**lin-52(n771) DREAM complex mutant versus wild-type Caenorhabditis elegans L1 larvae**

LIN-52 is a core subunit of the DREAM complex, which represses cell-cycle and germline genes in somatic cells of C. elegans. Whole L1 larvae carrying the lin-52(n771) loss-of-function allele were compared with wild-type N2 larvae. Both were mock-irradiated and harvested 6 hours later.

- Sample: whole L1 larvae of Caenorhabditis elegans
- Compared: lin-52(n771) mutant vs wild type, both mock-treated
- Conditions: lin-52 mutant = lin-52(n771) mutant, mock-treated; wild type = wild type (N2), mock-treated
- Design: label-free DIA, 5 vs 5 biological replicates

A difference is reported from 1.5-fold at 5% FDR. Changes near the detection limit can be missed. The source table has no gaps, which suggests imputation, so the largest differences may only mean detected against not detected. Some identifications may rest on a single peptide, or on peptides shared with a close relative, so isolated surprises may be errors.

Of 4935 proteins tested, 28 were higher and 17 lower in “lin-52 mutant” than in “wild type”.

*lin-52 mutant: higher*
gene_name	protein	fold_change	same_direction_in
pid-2	Protein pid-2	30-fold	5/5
syp-1	Synaptonemal complex protein SYP-1	20-fold	5/5
B0507.10	Protein containing ALS2cr12 (ALS2CR12) signature	13-fold	5/5
pals-39	Protein containing ALS2cr12 (ALS2CR12) domain	8-fold	5/5
pdf-1	Pigment dispersing factor homolog pdf-1	6.5-fold	5/5
C53A5.9	Kelch repeat protein	6.2-fold	5/5
F28H7.2	DeHydrogenases, Short chain	6.1-fold	5/5
rnp-8	RNP (RRM RNA binding domain) containing	3.6-fold	5/5
Y48G10A.2	E3 ubiquitin-protein ligase UBR7	3.6-fold	5/5
hpo-32	Remorin_C domain-containing protein	3.6-fold	5/5
C17D12.7	PeriCentriolar MatriX Deficient	3.3-fold	5/5
parp-1	Poly [ADP-ribose] polymerase 1	3-fold	5/5
C04F12.1	Piwi domain-containing protein	2.4-fold	5/5
skr-2	Skp1-related protein	2-fold	5/5
R06A4.2	Double-strand telomeric DNA-binding proteins 1	1.9-fold	5/5
argk-1	ARGinine Kinase	1.9-fold	5/5
W06H8.2	NADH:flavin oxidoreductase/NADH oxidase N-terminal domain-containing protein	1.9-fold	5/5
mrt-1	MoRTal germline	1.9-fold	5/5
rad-51	DNA repair protein RAD51 homolog	1.8-fold	5/5
cdt-1	CDT (S. pombe CDC10 Dependent Transcript) homolog	1.8-fold	5/5
ilys-5	Invertebrate LYSozyme	1.7-fold	5/5
Y37E11AL.3	Retrotransposon gag protein	1.7-fold	5/5
unc-59	Septin	1.6-fold	5/5
cth-1	CystaTHionine gamma lyase	1.6-fold	5/5
gst-29	Glutathione S-Transferase	1.6-fold	5/5
hmg-12	High mobility group protein hmg-12	1.6-fold	5/5
F18A11.2	CRAL-TRIO domain-containing protein	1.5-fold	5/5
gst-31	Glutathione S-Transferase	1.5-fold	5/5

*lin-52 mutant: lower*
gene	protein_name	fold_change	same_direction_in
K07C5.9	Neuropeptide-Like Protein	6.6-fold	5/5
catp-3	Cation transporting ATPase	4.9-fold	5/5
C39D10.2	Neuronal small secreted protein	2.2-fold	5/5
pud-4	Protein Up-regulated in Daf-2(Gf)	2.1-fold	5/5
pud-1.2	Protein Up-regulated in Daf-2(Gf)	2.1-fold	5/5
T24B8.5	ShKT domain-containing protein	2.1-fold	5/5
pud-2.1	Protein Up-regulated in Daf-2(Gf)	2-fold	5/5
pud-3	5C820	1.9-fold	5/5
clec-52	C-type LECtin	1.8-fold	5/5
fip-5	Fungus-Induced Protein	1.7-fold	5/5
fbxa-99	F-box A protein	1.7-fold	5/5
gst-38	Glutathione S-Transferase	1.6-fold	5/5
F09C8.1	Triacylglycerol lipase	1.6-fold	5/5
C17H12.8	CUB-like domain-containing protein	1.6-fold	5/5
pgp-5	P-GlycoProtein related	1.6-fold	5/5
scrm-4	Phospholipid scramblase	1.6-fold	5/5
cyp-14a5	CYtochrome P450 family	1.5-fold	5/5

Many of the higher proteins are normally germline or meiotic factors, including the synaptonemal complex protein SYP-1, the piRNA-pathway protein PID-2, a Piwi-domain protein and RAD-51, alongside the repair enzyme PARP-1. This fits derepression of germline and DNA-repair genes in the soma. The mutant is a separate strain from N2, so some differences could come from genetic background.